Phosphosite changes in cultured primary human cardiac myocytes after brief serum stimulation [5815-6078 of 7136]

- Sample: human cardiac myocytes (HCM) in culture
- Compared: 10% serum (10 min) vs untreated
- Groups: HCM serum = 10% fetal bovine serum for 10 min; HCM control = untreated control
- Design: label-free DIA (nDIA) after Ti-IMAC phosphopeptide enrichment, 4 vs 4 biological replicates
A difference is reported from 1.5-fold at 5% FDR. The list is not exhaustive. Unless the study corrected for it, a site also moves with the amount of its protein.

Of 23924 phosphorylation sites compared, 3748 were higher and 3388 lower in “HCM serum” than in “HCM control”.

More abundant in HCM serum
gene,site,accession,description,factor,replicates agreeing,q
KTN1,S243,Q86UP2,Kinectin,2x,4/4,0.002
CRACD,S975,Q6ZU35,Capping protein-inhibiting regulator of actin dynamics,2x,4/4,0.008
CRACD,T971,Q6ZU35,Capping protein-inhibiting regulator of actin dynamics,2x,4/4,0.008
CASKIN2,S858,Q8WXE0,Caskin-2,2x,4/4,0.05
RAD23B,S160,P54727,UV excision repair protein RAD23 homolog B,2x,4/4,2e-05
OSR1,S142,Q8TAX0,Protein odd-skipped-related 1,2x,4/4,0.005
CCNYL1,S105,Q8N7R7,Cyclin-Y-like protein 1,1.9x,4/4,8e-06
RBSN,T588,Q9H1K0,Rabenosyn-5,1.9x,4/4,0.02
PDLIM2,S124,Q96JY6,PDZ and LIM domain protein 2,1.9x,4/4,0.0001
FILIP1L,S791,Q4L180,Filamin A-interacting protein 1-like,1.9x,4/4,5e-05
SOWAHC,T479,Q53LP3,Ankyrin repeat domain-containing protein SOWAHC,1.9x,4/4,0.0002
FAM193B,S785,Q96PV7,Protein FAM193B,1.9x,4/4,0.0004
KIF21A,S853,Q7Z4S6,Kinesin-like protein KIF21A,1.9x,4/4,0.0002
LYST,S1054,Q99698,Lysosomal-trafficking regulator,1.9x,4/4,0.01
YAP1,S274,P46937,Transcriptional coactivator YAP1,1.9x,4/4,0.0003
RFX5,S605,P48382,DNA-binding protein RFX5,1.9x,4/4,0.009
AHNAK,S698,Q09666,Neuroblast differentiation-associated protein AHNAK,1.9x,4/4,0.001
ARHGAP29,S913,Q52LW3,Rho GTPase-activating protein 29,1.9x,4/4,4e-05
PAG1,S295,Q9NWQ8,Phosphoprotein associated with glycosphingolipid-enriched microdomains 1,1.9x,4/4,0.003
PAG1,S298,Q9NWQ8,Phosphoprotein associated with glycosphingolipid-enriched microdomains 1,1.9x,4/4,0.003
PATL1,S120,Q86TB9,Protein PAT1 homolog 1,1.9x,4/4,2e-05
ZDHHC5,S299,Q9C0B5,Palmitoyltransferase ZDHHC5,1.9x,4/4,0.002
PHC1,T922,P78364,Polyhomeotic-like protein 1,1.9x,4/4,0.001
SEPTIN10,S434,Q9P0V9,Septin-10,1.9x,4/4,0.0002
CTTN,S405,Q14247,Src substrate cortactin,1.9x,4/4,0.004
SLC20A2,S422,Q08357,Sodium-dependent phosphate transporter 2,1.9x,4/4,0.0002
ZNF503,S102,Q96F45,Zinc finger protein 503,1.9x,4/4,0.0002
MAP2,T290,P11137,Microtubule-associated protein 2,1.9x,4/4,0.0001
MAP2,S285,P11137,Microtubule-associated protein 2,1.9x,4/4,0.0001
RFX7,T1122,Q2KHR2,DNA-binding protein RFX7,1.9x,4/4,0.0004
RFX7,S1125,Q2KHR2,DNA-binding protein RFX7,1.9x,4/4,0.0004
MAP1B,S1772,P46821,Microtubule-associated protein 1B,1.9x,4/4,0.01
NAV1,S1260,Q8NEY1,Neuron navigator 1,1.9x,4/4,0.001
TGIF1,S291,Q15583,Homeobox protein TGIF1,1.9x,4/4,0.03
KIRREL1,S642,Q96J84,Kin of IRRE-like protein 1,1.9x,4/4,0.003
ABCC4,S655,O15439,ATP-binding cassette sub-family C member 4,1.9x,4/4,0.0002
PSD3,T537,Q9NYI0,PH and SEC7 domain-containing protein 3,1.9x,4/4,0.01
PALLD,S719,Q8WX93,Palladin,1.9x,4/4,0.0002
PIK3C2A,S259,O00443,Phosphatidylinositol 4-phosphate 3-kinase C2 domain-containing subunit alpha,1.9x,4/4,1e-05
RPS6KA3,S386,P51812,Ribosomal protein S6 kinase alpha-3,1.9x,4/4,4e-05
COL14A1,S1734,Q05707,Collagen alpha-1(XIV) chain,1.9x,4/4,0.03
PRKAA2,S377,P54646,5'-AMP-activated protein kinase catalytic subunit alpha-2,1.9x,4/4,0.03
LPP,T333,Q93052,Lipoma-preferred partner,1.9x,4/4,0.007
RIN1,S16,Q13671,Ras and Rab interactor 1,1.9x,4/4,0.004
SH3BP4,S42,Q9P0V3,SH3 domain-binding protein 4,1.9x,4/4,0.03
DENND4C,S1337,Q5VZ89,DENN domain-containing protein 4C,1.9x,4/4,0.0001
PPP1R11,T109,O60927,E3 ubiquitin-protein ligase PPP1R11,1.9x,4/4,0.005
EVL,S354,Q9UI08,Ena/VASP-like protein,1.9x,4/4,0.04
VCL,S439,P18206,Vinculin,1.9x,4/4,0.03
PRRC2A,S1085,P48634,Protein PRRC2A,1.9x,4/4,0.03
RUBCN,S562,Q92622,Run domain Beclin-1-interacting and cysteine-rich domain-containing protein,1.9x,4/4,0.01
PTPDC1,S392,A2A3K4,Protein tyrosine phosphatase domain-containing protein 1,1.9x,4/4,0.02
ZNF521,S1179,Q96K83,Zinc finger protein 521,1.9x,4/4,0.0004
AKAP11,S1103,Q9UKA4,A-kinase anchor protein 11,1.9x,4/4,0.02
PHACTR2,S522,O75167,Phosphatase and actin regulator 2,1.9x,4/4,0.0002
TCEAL3,S135,Q969E4,Transcription elongation factor A protein-like 3,1.9x,4/4,0.006
WDR20,T399,Q8TBZ3,WD repeat-containing protein 20,1.9x,4/4,0.02
NIN,S269,Q8N4C6,Ninein,1.9x,4/4,0.001
GATAD2B,S135,Q8WXI9,Transcriptional repressor p66-beta,1.9x,4/4,0.05
MOV10,S432,Q9HCE1,Helicase MOV-10,1.9x,4/4,0.002
EP400,S315,Q96L91,E1A-binding protein p400,1.9x,4/4,2e-05
TMEM119,S151,Q4V9L6,Transmembrane protein 119,1.9x,4/4,0.03
DFFA,S28,O00273,DNA fragmentation factor subunit alpha,1.9x,4/4,0.01
SYNPO,S580,Q8N3V7,Synaptopodin,1.9x,4/4,0.0007
RTKN,S520,Q9BST9,Rhotekin,1.9x,4/4,0.002
SCAMP1,Y73,O15126,Secretory carrier-associated membrane protein 1,1.9x,4/4,0.003
NHSL3,S971,Q9P206,NHS-like protein 3,1.9x,4/4,0.002
RASA3,S809,Q14644,Ras GTPase-activating protein 3,1.9x,4/4,0.0001
MREG,S213,Q8N565,Melanoregulin,1.9x,4/4,0.03
MINK1,S699,Q8N4C8,Misshapen-like kinase 1,1.9x,4/4,0.0006
PTK2,Y861,Q05397,Focal adhesion kinase 1,1.9x,4/4,0.005
FRMD4A,S872,Q9P2Q2,FERM domain-containing protein 4A,1.9x,4/4,4e-05
ARHGAP17,S484,Q68EM7,Rho GTPase-activating protein 17,1.9x,4/4,6e-05
RHBDD1,S291,Q8TEB9,Rhomboid-related protein 4,1.9x,4/4,0.03
NUP214,S1963,P35658,Nuclear pore complex protein Nup214,1.9x,4/4,0.02
FLNA,S2526,P21333,Filamin-A,1.9x,4/4,3e-05
AKT1S1,T246,Q96B36,Proline-rich AKT1 substrate 1,1.9x,4/4,3e-05
SNX5,S22,Q9Y5X3,Sorting nexin-5,1.9x,4/4,0.02
GBF1,S1790,Q92538,Golgi-specific brefeldin A-resistance guanine nucleotide exchange factor 1,1.9x,4/4,0.0001
PAXX,S148,Q9BUH6,Protein PAXX,1.9x,4/4,7e-06
ARID3A,S353,Q99856,AT-rich interactive domain-containing protein 3A,1.9x,4/4,0.0004
ZYX,S7,Q15942,Zyxin,1.9x,4/4,0.001
CEP55,S428,Q53EZ4,Centrosomal protein of 55 kDa,1.9x,4/4,0.001
NFKB1,S907,P19838,Nuclear factor NF-kappa-B p105 subunit,1.9x,4/4,0.0002
TNS1,S858,Q9HBL0,Tensin-1,1.9x,4/4,5e-05
SH3BP5L,S30,Q7L8J4,SH3 domain-binding protein 5-like,1.9x,4/4,0.01
DOCK6,S1308,Q96HP0,Dedicator of cytokinesis protein 6,1.9x,4/4,0.01
RPS6KB1,S427,P23443,Ribosomal protein S6 kinase beta-1,1.9x,4/4,0.001
NFIC,S343,P08651,Nuclear factor 1 C-type,1.9x,4/4,0.0002
PRR12,S582,Q9ULL5,Proline-rich protein 12,1.9x,4/4,0.04
NDEL1,S215,Q9GZM8,Nuclear distribution protein nudE-like 1,1.9x,4/4,0.0001
UNK,S411,Q9C0B0,RING finger protein unkempt homolog,1.9x,4/4,0.04
NIPBL,S150,Q6KC79,Nipped-B-like protein,1.9x,4/4,0.02
CNOT4,S301,O95628,CCR4-NOT transcription complex subunit 4,1.9x,4/4,0.02
AHNAK2,S5707,Q8IVF2,Protein AHNAK2,1.9x,4/4,0.0004
IRS1,S639,P35568,Insulin receptor substrate 1,1.9x,4/4,0.05
PHLDB2,S980,Q86SQ0,Pleckstrin homology-like domain family B member 2,1.9x,4/4,0.01
RASSF8,T131,Q8NHQ8,Ras association domain-containing protein 8,1.9x,4/4,4e-05
DOCK11,S23,Q5JSL3,Dedicator of cytokinesis protein 11,1.9x,4/4,0.01
FARP1,S872,Q9Y4F1,"FERM, ARHGEF and pleckstrin domain-containing protein 1",1.9x,4/4,0.03
TBC1D5,S522,Q92609,TBC1 domain family member 5,1.9x,4/4,5e-05
PIK3C2A,S1546,O00443,Phosphatidylinositol 4-phosphate 3-kinase C2 domain-containing subunit alpha,1.9x,4/4,0.004
ARMC1,S260,Q9NVT9,Armadillo repeat-containing protein 1,1.9x,4/4,9e-05
NFATC4,S259,Q14934,"Nuclear factor of activated T-cells, cytoplasmic 4",1.9x,4/4,0.004
TRIM2,S10,Q9C040,Tripartite motif-containing protein 2,1.9x,4/4,4e-05
KANSL1,S1082,Q7Z3B3,KAT8 regulatory NSL complex subunit 1,1.9x,4/4,1e-05
FLNA,S1533,P21333,Filamin-A,1.9x,4/4,0.003
RAD23A,S92,P54725,UV excision repair protein RAD23 homolog A,1.9x,4/4,0.01
LMO7,S910,Q8WWI1,LIM domain only protein 7,1.9x,4/4,0.002
MPZL1,S229,O95297,Myelin protein zero-like protein 1,1.9x,4/4,0.01
CCDC88A,S1587,Q3V6T2,Girdin,1.9x,4/4,0.002
CCDC88A,S1583,Q3V6T2,Girdin,1.9x,4/4,0.002
NAV1,S604,Q8NEY1,Neuron navigator 1,1.9x,4/4,0.006
TCF12,S67,Q99081,Transcription factor 12,1.9x,4/4,0.0008
PRCC,S114,Q92733,Proline-rich protein PRCC,1.9x,4/4,0.05
ARHGEF11,S556,O15085,Rho guanine nucleotide exchange factor 11,1.9x,4/4,0.003
HDLBP,S904,Q00341,Vigilin,1.9x,4/4,0.001
NDRG1,S330,Q92597,Protein NDRG1,1.9x,4/4,0.001
TNS1,S1398,Q9HBL0,Tensin-1,1.9x,4/4,0.008
FYCO1,S735,Q9BQS8,FYVE and coiled-coil domain-containing protein 1,1.9x,4/4,0.04
GIPC1,S232,O14908,PDZ domain-containing protein GIPC1,1.9x,4/4,0.0001
ZFPM1,T60,Q8IX07,Zinc finger protein ZFPM1,1.9x,4/4,0.007
TSHZ1,S765,Q6ZSZ6,Teashirt homolog 1,1.9x,4/4,0.03
SEC16A,S589,O15027,Protein transport protein Sec16A,1.9x,4/4,9e-05
C11orf96,S112,Q7Z7L8,Uncharacterized protein C11orf96,1.9x,4/4,0.002
STAU1,S176,O95793,Double-stranded RNA-binding protein Staufen homolog 1,1.9x,4/4,0.03
ADGRA2,S1294,Q96PE1,Adhesion G protein-coupled receptor A2,1.9x,4/4,0.0009
ARHGAP28,S58,Q9P2N2,Rho GTPase-activating protein 28,1.9x,4/4,0.01
PLCB3,S537,Q01970,"1-phosphatidylinositol 4,5-bisphosphate phosphodiesterase beta-3",1.9x,4/4,0.007
DOCK7,S1383,Q96N67,Dedicator of cytokinesis protein 7,1.9x,4/4,0.0002
YAP1,S289,P46937,Transcriptional coactivator YAP1,1.9x,4/4,9e-05
PPP1R18,S368,Q6NYC8,Phostensin,1.9x,4/4,0.03

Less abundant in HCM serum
symbol,residue,protein id,name,factor,replicates agreeing,q
CEPT1,T40,Q9Y6K0,Choline/ethanolaminephosphotransferase 1,1.7x,4/4,0.04
WBP1,S112,Q96G27,WW domain-binding protein 1,1.7x,4/4,0.03
PUM1,T112,Q14671,Pumilio homolog 1,1.7x,4/4,0.05
DENND6A,S127,Q8IWF6,Protein DENND6A,1.7x,4/4,0.003
LIMK1,S310,P53667,LIM domain kinase 1,1.7x,4/4,7e-05
AKAP12,T642,Q02952,A-kinase anchor protein 12,1.7x,4/4,0.004
TMEM237,S205,Q96Q45,Transmembrane protein 237,1.7x,4/4,0.04
GPR176,S362,Q14439,G-protein coupled receptor 176,1.7x,4/4,0.006
FAM83G,S4,A6ND36,Protein FAM83G,1.7x,4/4,0.003
BCL3,S374,P20749,B-cell lymphoma 3 protein,1.7x,4/4,0.002
SOBP,S597,A7XYQ1,Sine oculis-binding protein homolog,1.7x,4/4,0.006
FILIP1L,S1082,Q4L180,Filamin A-interacting protein 1-like,1.7x,4/4,0.0003
MAP1A,S1069,P78559,Microtubule-associated protein 1A,1.7x,4/4,6e-05
ARHGAP6,S637,O43182,Rho GTPase-activating protein 6,1.7x,4/4,0.009
TTC28,S2271,Q96AY4,Tetratricopeptide repeat protein 28,1.7x,4/4,0.003
URGCP,S3,Q8TCY9,Up-regulator of cell proliferation,1.7x,4/4,0.03
RSRC1,S331,Q96IZ7,Serine/Arginine-related protein 53,1.7x,4/4,0.01
PRRC2C,T2673,Q9Y520,Protein PRRC2C,1.7x,4/4,0.0001
DENND2B,S515,P78524,DENN domain-containing protein 2B,1.7x,4/4,0.02
USP10,S211,Q14694,Ubiquitin carboxyl-terminal hydrolase 10,1.7x,4/4,0.0002
OSTF1,S187,Q92882,Osteoclast-stimulating factor 1,1.7x,4/4,0.02
NECAP1,T211,Q8NC96,Adaptin ear-binding coat-associated protein 1,1.7x,4/4,0.005
SOCS6,T76,O14544,Suppressor of cytokine signaling 6,1.7x,4/4,0.004
SMAD2,T8,Q15796,Mothers against decapentaplegic homolog 2,1.7x,4/4,0.004
PNPLA2,S428,Q96AD5,Patatin-like phospholipase domain-containing protein 2,1.7x,4/4,0.03
PLEKHM3,S489,Q6ZWE6,Pleckstrin homology domain-containing family M member 3,1.7x,4/4,0.02
CTTN,S282,Q14247,Src substrate cortactin,1.7x,4/4,0.004
ZFHX3,S3161,Q15911,Zinc finger homeobox protein 3,1.7x,4/4,0.002
Mgu,S245,P10746,Uroporphyrinogen-III synthase,1.7x,4/4,0.01
RPS6KC1,S302,Q96S38,Ribosomal protein S6 kinase delta-1,1.7x,4/4,0.04
ERF,T357,P50548,ETS domain-containing transcription factor ERF,1.7x,4/4,0.05
BNC2,T519,Q6ZN30,Zinc finger protein basonuclin-2,1.7x,4/4,0.002
SPATA18,S507,Q8TC71,Mitochondria-eating protein,1.7x,4/4,0.005
SPATA18,S509,Q8TC71,Mitochondria-eating protein,1.7x,4/4,0.005
ZBTB14,T235,O43829,Zinc finger and BTB domain-containing protein 14,1.7x,4/4,0.003
CPSF4,S202,O95639,Cleavage and polyadenylation specificity factor subunit 4,1.7x,4/4,0.001
MAP4K4,S700,O95819,Mitogen-activated protein kinase kinase kinase kinase 4,1.7x,4/4,0.007
WDR59,Y782,Q6PJI9,GATOR2 complex protein WDR59,1.7x,4/4,0.02
CLASP1,S1196,Q7Z460,CLIP-associating protein 1,1.7x,4/4,2e-05
RPAP3,S513,Q9H6T3,RNA polymerase II-associated protein 3,1.7x,4/4,0.02
OFD1,S735,O75665,Centriole and centriolar satellite protein OFD1,1.7x,4/4,0.02
PRDX6,T44,P30041,Peroxiredoxin-6,1.7x,4/4,0.007
CEP170,S1126,Q5SW79,Centrosomal protein of 170 kDa,1.7x,4/4,0.04
PKP4,S1100,Q99569,Plakophilin-4,1.7x,4/4,0.0005
SENP3,S181,Q9H4L4,Sentrin-specific protease 3,1.7x,4/4,0.03
PTMS,S5,P20962,Parathymosin,1.7x,4/4,0.002
NCOR1,S2337,O75376,Nuclear receptor corepressor 1,1.7x,4/4,0.005
PPP1R13L,S280,Q8WUF5,RelA-associated inhibitor,1.7x,4/4,0.002
TNS1,T900,Q9HBL0,Tensin-1,1.7x,4/4,0.0008
SH3RF1,S772,Q7Z6J0,E3 ubiquitin-protein ligase SH3RF1,1.7x,4/4,0.003
ADAM17,S791,P78536,Disintegrin and metalloproteinase domain-containing protein 17,1.7x,4/4,0.002
JUN,S58,P05412,Transcription factor Jun,1.7x,4/4,0.004
HADHA,S756,P40939,"Trifunctional enzyme subunit alpha, mitochondrial",1.7x,4/4,0.003
TRIO,S2359,O75962,Triple functional domain protein,1.7x,4/4,0.02
AMOTL1,S906,Q8IY63,Angiomotin-like protein 1,1.7x,4/4,0.003
AMOTL1,T902,Q8IY63,Angiomotin-like protein 1,1.7x,4/4,0.003
DACT3,S505,Q96B18,Dapper homolog 3,1.7x,4/4,0.03
HEATR6,S643,Q6AI08,HEAT repeat-containing protein 6,1.7x,4/4,0.04
ARAP1,S738,Q96P48,"Arf-GAP with Rho-GAP domain, ANK repeat and PH domain-containing protein 1",1.7x,4/4,0.01
ATP7A,Y273,Q04656,Copper-transporting ATPase 1,1.7x,4/4,0.02
TRIM28,S824,Q13263,Transcription intermediary factor 1-beta,1.7x,4/4,0.002
RXRA,S260,P19793,Retinoic acid receptor RXR-alpha,1.7x,4/4,0.003
ERCC6L,S820,Q2NKX8,DNA excision repair protein ERCC-6-like,1.7x,4/4,0.002
MYO9B,S1331,Q13459,Unconventional myosin-IXb,1.7x,4/4,0.04
TMEM245,S332,Q9H330,Transmembrane protein 245,1.7x,4/4,0.0008
AGO2,S387,Q9UKV8,Protein argonaute-2,1.7x,4/4,0.001
PNP,S33,P00491,Purine nucleoside phosphorylase,1.7x,4/4,0.02
LCA5,S42,Q86VQ0,Lebercilin,1.7x,4/4,0.003
TNKS1BP1,S1158,Q9C0C2,182 kDa tankyrase-1-binding protein,1.7x,4/4,0.004
MARF1,S1571,Q9Y4F3,Meiosis regulator and mRNA stability factor 1,1.7x,4/4,0.01
GRAMD1B,S274,Q3KR37,Protein Aster-B,1.7x,4/4,0.01
TUT7,S172,Q5VYS8,Terminal uridylyltransferase 7,1.7x,4/4,0.008
EGLN1,S125,Q9GZT9,Egl nine homolog 1,1.7x,4/4,0.0001
CEP170,S1165,Q5SW79,Centrosomal protein of 170 kDa,1.7x,4/4,0.001
TLN1,S2162,Q9Y490,Talin-1,1.7x,4/4,0.007
SPEG,S313,Q15772,Striated muscle preferentially expressed protein kinase,1.7x,4/4,0.01
CROCC,S512,Q5TZA2,Rootletin,1.7x,4/4,0.01
NDC1,S474,Q9BTX1,Nucleoporin NDC1,1.7x,4/4,0.0009
EEF1A1,S300,P68104,Elongation factor 1-alpha 1,1.7x,4/4,0.04
PCBP2,S187,Q15366,Poly(rC)-binding protein 2,1.7x,4/4,0.0003
WWP2,S211,O00308,NEDD4-like E3 ubiquitin-protein ligase WWP2,1.7x,4/4,0.01
HIVEP2,S166,P31629,Transcription factor HIVEP2,1.7x,4/4,0.03
TJP2,S913,Q9UDY2,Tight junction protein 2,1.7x,4/4,0.002
UACA,T278,Q9BZF9,Uveal autoantigen with coiled-coil domains and ankyrin repeats,1.7x,4/4,0.03
PARP4,S1335,Q9UKK3,Protein mono-ADP-ribosyltransferase PARP4,1.7x,4/4,0.0008
NRBP1,S14,Q9UHY1,Nuclear receptor-binding protein,1.7x,4/4,0.03
ATXN2,S684,Q99700,Ataxin-2,1.7x,4/4,0.009
CRACR2A,S473,Q9BSW2,EF-hand calcium-binding domain-containing protein 4B,1.7x,4/4,0.03
TMEM9,S137,Q9P0T7,Proton-transporting V-type ATPase complex assembly regulator TMEM9,1.7x,4/4,0.002
MAVS,S246,Q7Z434,Mitochondrial antiviral-signaling protein,1.7x,4/4,0.01
ANK2,S3823,Q01484,Ankyrin-2,1.7x,4/4,0.0009
SLX4,S1044,Q8IY92,Structure-specific endonuclease subunit SLX4,1.7x,4/4,0.005
STARD13,S411,Q9Y3M8,StAR-related lipid transfer protein 13,1.7x,4/4,0.0004
PLEKHO1,S221,Q53GL0,Pleckstrin homology domain-containing family O member 1,1.7x,4/4,0.02
PEAK1,S1036,Q9H792,Inactive tyrosine-protein kinase PEAK1,1.7x,4/4,0.02
FBRSL1,S790,Q9HCM7,Fibrosin-1-like protein,1.7x,4/4,0.007
AHNAK2,S1676,Q8IVF2,Protein AHNAK2,1.7x,4/4,0.02
NFIC,S333,P08651,Nuclear factor 1 C-type,1.7x,4/4,0.0001
EDC4,S729,Q6P2E9,Enhancer of mRNA-decapping protein 4,1.7x,4/4,0.003
GLCCI1,S30,Q86VQ1,Glucocorticoid-induced transcript 1 protein,1.7x,4/4,0.004
IRS2,S828,Q9Y4H2,Insulin receptor substrate 2,1.7x,4/4,0.008
FARP1,T24,Q9Y4F1,"FERM, ARHGEF and pleckstrin domain-containing protein 1",1.7x,4/4,0.03
ARHGEF17,S507,Q96PE2,Rho guanine nucleotide exchange factor 17,1.7x,4/4,0.003
ARAF,S257,P10398,Serine/threonine-protein kinase A-Raf,1.7x,4/4,0.0002
KANK1,S881,Q14678,KN motif and ankyrin repeat domain-containing protein 1,1.7x,4/4,0.04
PEAK1,S1250,Q9H792,Inactive tyrosine-protein kinase PEAK1,1.7x,4/4,0.0004
COG7,S506,P83436,Conserved oligomeric Golgi complex subunit 7,1.7x,4/4,0.04
TASOR2,S1025,Q5VWN6,Protein TASOR 2,1.7x,4/4,0.002
OSBPL10,S507,Q9BXB5,Oxysterol-binding protein-related protein 10,1.7x,4/4,0.02
DST,S2553,Q03001,Dystonin,1.7x,4/4,0.04
PCNX1,S323,Q96RV3,Pecanex-like protein 1,1.7x,4/4,0.004
FLNC,S2655,Q14315,Filamin-C,1.7x,4/4,0.04
LMO7,S1539,Q8WWI1,LIM domain only protein 7,1.7x,4/4,0.0008
HDLBP,S11,Q00341,Vigilin,1.7x,4/4,0.01
AXL,Y866,P30530,Tyrosine-protein kinase receptor UFO,1.7x,4/4,0.03
RBL2,T986,Q08999,Retinoblastoma-like protein 2,1.7x,4/4,0.05
CCDC8,S261,Q9H0W5,Coiled-coil domain-containing protein 8,1.7x,4/4,0.002
PABIR1,S189,Q96E09,PPP2R1A-PPP2R2A-interacting phosphatase regulator 1,1.7x,4/4,0.002
SLC20A2,S385,Q08357,Sodium-dependent phosphate transporter 2,1.7x,4/4,0.004
HLX,S477,Q14774,H2.0-like homeobox protein,1.7x,4/4,0.02
HERC1,T2701,Q15751,Probable E3 ubiquitin-protein ligase HERC1,1.7x,4/4,0.005
DIP2B,S203,Q9P265,Disco-interacting protein 2 homolog B,1.7x,4/4,0.0003
ATP5MF,S3,P56134,"ATP synthase F(0) complex subunit f, mitochondrial",1.7x,4/4,0.004
SPATS2,S190,Q86XZ4,Spermatogenesis-associated serine-rich protein 2,1.7x,4/4,0.02
SEPTIN5,S327,Q99719,Septin-5,1.7x,4/4,0.0007
OCRL,T405,Q01968,Inositol polyphosphate 5-phosphatase OCRL,1.7x,4/4,0.04
DOCK6,T2029,Q96HP0,Dedicator of cytokinesis protein 6,1.7x,4/4,0.002
PSD3,S545,Q9NYI0,PH and SEC7 domain-containing protein 3,1.7x,4/4,0.01
LZTS2,S175,Q9BRK4,Leucine zipper putative tumor suppressor 2,1.7x,4/4,0.001
SIPA1L1,S1565,O43166,Signal-induced proliferation-associated 1-like protein 1,1.7x,4/4,0.0003
LIMD1,S384,Q9UGP4,LIM domain-containing protein 1,1.7x,4/4,0.0005
SIPA1L3,S158,O60292,Signal-induced proliferation-associated 1-like protein 3,1.7x,4/4,0.005